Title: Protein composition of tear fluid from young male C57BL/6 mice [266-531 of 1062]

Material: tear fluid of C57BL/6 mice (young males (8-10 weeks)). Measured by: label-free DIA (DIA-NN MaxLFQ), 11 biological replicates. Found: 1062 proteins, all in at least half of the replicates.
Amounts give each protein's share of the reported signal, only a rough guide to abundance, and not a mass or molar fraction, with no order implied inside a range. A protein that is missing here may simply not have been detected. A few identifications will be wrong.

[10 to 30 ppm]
Aco2 (Aconitate hydratase, mitochondrial); Actr3 (Actin-related protein 3); Aldh1a1 (Aldehyde dehydrogenase 1A1); Anpep (Aminopeptidase N); Anxa11 (Annexin A11); Anxa7 (Annexin A7); Arhgdia (Rho GDP-dissociation inhibitor 1); Atp6ap1 (V-type proton ATPase subunit S1); Blmh (Bleomycin hydrolase); C1rl (Complement C1r subcomponent-like protein); Calr (Calreticulin); Cap1 (Adenylyl cyclase-associated protein 1); Capza2 (F-actin-capping protein subunit alpha-2); Cbr1 (Carbonyl reductase [NADPH] 1); Cbr2 (Carbonyl reductase [NADPH] 2); Cct8 (T-complex protein 1 subunit theta); Cdc42 (Cell division control protein 42 homolog); Cdh1 (Cadherin-1); Cfl1 (Cofilin-1).
Chid1 (Chitinase domain-containing protein 1); Cmpk1 (UMP-CMP kinase); Col7a1 (Collagen alpha-1(VII) chain); Cotl1 (Coactosin-like protein); Cst3 (Cystatin-C); Ctnna1 (Catenin alpha-1); Ctsz (Cathepsin Z); Dbi (Acyl-CoA-binding protein); Dpp3 (Dipeptidyl peptidase 3); Dsc2 (Desmocollin-2); Dync1h1 (Cytoplasmic dynein 1 heavy chain 1); Egf (Pro-epidermal growth factor); Ephx2 (Bifunctional epoxide hydrolase 2); Eppk1 (Epiplakin); F5 (Coagulation factor V); Fabp5 (Fatty acid-binding protein 5); Fasn (Fatty acid synthase); Fgfbp1 (Fibroblast growth factor-binding protein 1); Furin (Furin).
Ganab (Neutral alpha-glucosidase AB); Gdi1 (Rab GDP dissociation inhibitor alpha); Gfpt1 (Glutamine--fructose-6-phosphate aminotransferase [isomerizing] 1); Ggh (Gamma-glutamyl hydrolase); Glg1 (Golgi apparatus protein 1); Gmfb (Glia maturation factor beta); Gnb1 (Guanine nucleotide-binding protein G(I)/G(S)/G(T) subunit beta-1); Gpld1 (Phosphatidylinositol-glycan-specific phospholipase D); H2ac4/H2ac6/H2ac7/… (Histone H2A type 1-B); Hal (Histidine ammonia-lyase); Hspd1 (60 kDa heat shock protein, mitochondrial); Ide (Insulin-degrading enzyme); Idh1 (Isocitrate dehydrogenase [NADP] cytoplasmic); Itih2 (Inter-alpha-trypsin inhibitor heavy chain H2); Kctd12 (BTB/POZ domain-containing protein KCTD12); Klk1b16 (Kallikrein 1-related peptidase b16); Klk1b26 (Kallikrein 1-related peptidase b26); Klk1b8 (Kallikrein 1-related peptidase b8); Krt35 (Keratin, type I cuticular Ha5).
Krt4 (Keratin, type II cytoskeletal 4); Krt7 (Keratin, type II cytoskeletal 7); Krt80 (Keratin, type II cytoskeletal 80); Krt81 (Keratin, type II cuticular Hb1); Krt9 (Keratin, type I cytoskeletal 9); Lmna (Prelamin-A/C); Lmnb1 (Lamin-B1); Lrrc26 (Leucine-rich repeat-containing protein 26); Lsr (Lipolysis-stimulated lipoprotein receptor); Lxn (Latexin); Ly6g6c (Lymphocyte antigen 6 complex locus protein G6c); Macroh2a1 (Core histone macro-H2A.1); Man2b1 (Lysosomal alpha-mannosidase); Mdh2 (Malate dehydrogenase, mitochondrial); Mug1 (Murinoglobulin-1); Niban2 (Protein Niban 2); Nid2 (Nidogen-2); Npc2 (NPC intracellular cholesterol transporter 2); Otub1 (Ubiquitin thioesterase OTUB1).
Pcbp1 (Poly(rC)-binding protein 1); Pdcd6ip (Programmed cell death 6-interacting protein); Pdxk (Pyridoxal kinase); Pgam1 (Phosphoglycerate mutase 1); Plec (Plectin); Plod1 (Procollagen-lysine,2-oxoglutarate 5-dioxygenase 1); Plp2 (Proteolipid protein 2); Pof1b (Protein POF1B); Prss27 (Serine protease 27); Psma3 (Proteasome subunit alpha type-3); Psma6 (Proteasome subunit alpha type-6); Psma7 (Proteasome subunit alpha type-7); Psmb2 (Proteasome subunit beta type-2); Psmb3 (Proteasome subunit beta type-3); Psmb4 (Proteasome subunit beta type-4); Psmb5 (Proteasome subunit beta type-5); Psme1 (Proteasome activator complex subunit 1); Rab11b (Ras-related protein Rab-11B); Rab2a (Ras-related protein Rab-2A).
Ran (GTP-binding nuclear protein Ran); Rnpep (Aminopeptidase B); Rps28 (Small ribosomal subunit protein eS28); S100a10 (Protein S100-A10); Scel (Sciellin); Serpina1d (Alpha-1-antitrypsin 1-4); Serpina3n (Serine protease inhibitor A3N); Serpinb1a (Leukocyte elastase inhibitor A); Stfa1 (Stefin-1); Tf (Serotransferrin); Tjp1 (Tight junction protein 1); Tjp2 (Tight junction protein 2); Tpm2 (Tropomyosin beta chain); Tpt1 (Translationally-controlled tumor protein); Txndc5 (Thioredoxin domain-containing protein 5); Ube2n (Ubiquitin-conjugating enzyme E2 N); Ube2v1 (Ubiquitin-conjugating enzyme E2 variant 1); Vat1 (Synaptic vesicle membrane protein VAT-1 homolog); Vcp (Transitional endoplasmic reticulum ATPase).
Vim (Vimentin); Ywhae (14-3-3 protein epsilon); Ywhag (14-3-3 protein gamma); Ywhaq (14-3-3 protein theta).

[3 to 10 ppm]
Aacs (Acetoacetyl-CoA synthetase); Abo (Histo-blood group ABO system transferase); Actr2 (Actin-related protein 2); Ahcy (Adenosylhomocysteinase); Akr1a1 (Aldo-keto reductase family 1 member A1); Alad (Delta-aminolevulinic acid dehydratase); Aldh1a3 (Retinaldehyde dehydrogenase 3); Anxa4 (Annexin A4); Anxa6 (Annexin A6); Apoa1 (Apolipoprotein A-I); Arf3/Arf1 (ADP-ribosylation factor 3); Arf5 (ADP-ribosylation factor 5); Arhgap1 (Rho GTPase-activating protein 1); Arpc2 (Actin-related protein 2/3 complex subunit 2); Arpc5 (Actin-related protein 2/3 complex subunit 5); Atp5f1b (ATP synthase F(1) complex catalytic subunit beta, mitochondrial); Atp6v1b2 (V-type proton ATPase subunit B, brain isoform); Atp6v1g1 (V-type proton ATPase subunit G 1); Capzb (F-actin-capping protein subunit beta); Casp14 (Caspase-14); Cast (Calpastatin); Cat (Catalase); Cct7 (T-complex protein 1 subunit eta); Ces1c (Carboxylesterase 1C); Chmp2b (Charged multivesicular body protein 2b); Chst1 (Carbohydrate sulfotransferase 1); Ckmt1 (Creatine kinase U-type, mitochondrial); Cltc (Clathrin heavy chain 1); Cnpy2 (Protein canopy homolog 2).
Copa (Coatomer subunit alpha); Coro1c (Coronin-1C); Cryab (Alpha-crystallin B chain); Cs (Citrate synthase, mitochondrial); Csta (Cystatin-A); Ctnnd1 (Catenin delta-1); Dbnl (Drebrin-like protein); Ddb1 (DNA damage-binding protein 1); Dnajb9 (DnaJ homolog subfamily B member 9); Dpp4 (Dipeptidyl peptidase 4); Eef1d (Elongation factor 1-delta); Eef1g (Elongation factor 1-gamma); Eif5a (Eukaryotic translation initiation factor 5A-1); Eif6 (Eukaryotic translation initiation factor 6); Eps8l2 (Epidermal growth factor receptor kinase substrate 8-like protein 2); Ero1b (ERO1-like protein beta); Esd (S-formylglutathione hydrolase); Fdps (Farnesyl pyrophosphate synthase); Flna (Filamin-A); Flnb (Filamin-B); Fuca1 (Tissue alpha-L-fucosidase); Galm (Galactose mutarotase); Gba1 (Lysosomal acid glucosylceramidase); Gk (Glycerol kinase); Glod4 (Glyoxalase domain-containing protein 4); Glrx (Glutaredoxin-1); Gltp (Glycolipid transfer protein); Gp2 (Pancreatic secretory granule membrane major glycoprotein GP2); Gpd1l (Glycerol-3-phosphate dehydrogenase 1-like protein).
Gpi (Glucose-6-phosphate isomerase); Gpt (Alanine aminotransferase 1); Gpx1 (Glutathione peroxidase 1); Gpx4 (Phospholipid hydroperoxide glutathione peroxidase GPX4); Gstm1 (Glutathione S-transferase Mu 1); Gstp1 (Glutathione S-transferase P 1); H1-3 (Histone H1.3); Hebp2 (Heme-binding protein 2); Hsp90aa1 (Heat shock protein HSP 90-alpha); Hspa13 (Heat shock 70 kDa protein 13); Hspa4 (Heat shock 70 kDa protein 4); Hspa9 (Stress-70 protein, mitochondrial); Hspe1 (10 kDa heat shock protein, mitochondrial); Idi1 (Isopentenyl-diphosphate Delta-isomerase 1); Igkc (Immunoglobulin kappa constant); Igkv6-17 (Immunoglobulin kappa chain variable 6-17); Igsf8 (Immunoglobulin superfamily member 8); Ist1 (IST1 homolog); Kif5b (Kinesin-1 heavy chain); Klk14 (Kallikrein-14); Klk1b22 (Kallikrein 1-related peptidase b22); Klk1b4 (Kallikrein 1-related peptidase-like b4); Klk1b5 (Kallikrein 1-related peptidase b5); Krt71 (Keratin, type II cytoskeletal 71); Lgals7 (Galectin-7); Lypla1 (Acyl-protein thioesterase 1); Lyz2 (Lysozyme C-2); Mab21l4 (Protein mab-21-like 4); Man2a1 (Alpha-mannosidase 2).
Map4 (Microtubule-associated protein 4); Memo1 (Protein MEMO1); Mogs (Mannosyl-oligosaccharide glucosidase); Myh9 (Myosin-9); Nsfl1c (NSFL1 cofactor p47); P01631 (Ig kappa chain V-II region 26-10); Pa2g4 (Proliferation-associated protein 2G4); Pam (Peptidyl-glycine alpha-amidating monooxygenase); Pdlim1 (PDZ and LIM domain protein 1); Pdlim5 (PDZ and LIM domain protein 5); Pgf (Placenta growth factor); Pgls (6-phosphogluconolactonase); Ppp1ca (Serine/threonine-protein phosphatase PP1-alpha catalytic subunit); Ppp2cb (Serine/threonine-protein phosphatase 2A catalytic subunit beta isoform); Ppp2r1a (Serine/threonine-protein phosphatase 2A 65 kDa regulatory subunit A alpha isoform); Proc (Vitamin K-dependent protein C); Psma5 (Proteasome subunit alpha type-5); Psmd11 (26S proteasome non-ATPase regulatory subunit 11); Ptges3 (Prostaglandin E synthase 3); Pygl (Glycogen phosphorylase, liver form); Qdpr (Dihydropteridine reductase); QNG1 (Queuosine 5'-phosphate N-glycosylase/hydrolase); Rab7a (Ras-related protein Rab-7a); Rhpn2 (Rhophilin-2); Rnase2b (Ribonuclease 2B); Rpl30 (Large ribosomal subunit protein eL30); Rpl9 (Large ribosomal subunit protein uL6); Rplp0 (Large ribosomal subunit protein uL10); Rps10 (Small ribosomal subunit protein eS10).
Rps14 (Small ribosomal subunit protein uS11); Rps18 (Small ribosomal subunit protein uS13); Rps3 (Small ribosomal subunit protein uS3); Rps3a (Small ribosomal subunit protein eS1); Rpsa (Small ribosomal subunit protein uS2); Sarg (Specifically androgen-regulated gene protein); Selenbp1 (Methanethiol oxidase); Serpina3k (Serine protease inhibitor A3K); Sftpd (Pulmonary surfactant-associated protein D); Slc25a3 (Solute carrier family 25 member 3); Slc25a5 (ADP/ATP translocase 2); Slc3a2 (Amino acid transporter heavy chain SLC3A2); Smpd1 (Sphingomyelin phosphodiesterase); Sptan1 (Spectrin alpha chain, non-erythrocytic 1); St13 (Hsc70-interacting protein); St6galnac2 (Alpha-N-acetylgalactosaminide alpha-2,6-sialyltransferase 2); Stau1 (Double-stranded RNA-binding protein Staufen homolog 1); Tagln2 (Transgelin-2); Tbcb (Tubulin-folding cofactor B); Tbcd (Tubulin-specific chaperone D); Tgm1 (Protein-glutamine gamma-glutamyltransferase K); Tpd52 (Tumor protein D52); Tpm3 (Tropomyosin alpha-3 chain); Trex2 (Three prime repair exonuclease 2); Tubb6 (Tubulin beta-6 chain); Ube2d3 (Ubiquitin-conjugating enzyme E2 D3); Ube2h (Ubiquitin-conjugating enzyme E2 H); Ube2l3 (Ubiquitin-conjugating enzyme E2 L3); Usp5 (Ubiquitin carboxyl-terminal hydrolase 5).
Vdac2 (Non-selective voltage-gated ion channel VDAC2); Vwa5a (von Willebrand factor A domain-containing protein 5A); Xpnpep1 (Xaa-Pro aminopeptidase 1).